Title: Ixodes ricinus A0A090XAJ8 (Putative heat shock protein)

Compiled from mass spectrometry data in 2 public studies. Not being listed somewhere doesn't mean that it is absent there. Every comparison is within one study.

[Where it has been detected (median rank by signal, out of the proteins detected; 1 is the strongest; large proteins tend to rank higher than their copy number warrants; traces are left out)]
- midgut	no. 540 of 1100 (1 study)

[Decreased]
- midgut of Ixodes ricinus nymphs | two days of feeding vs unfed | quantified only in unfed (n=3)
- midgut of Ixodes ricinus nymphs | fully fed vs unfed | quantified only in unfed (n=3)
- midgut of adult female Ixodes ricinus ticks | 5 days of feeding vs unfed | quantified only in Unfed (n=3)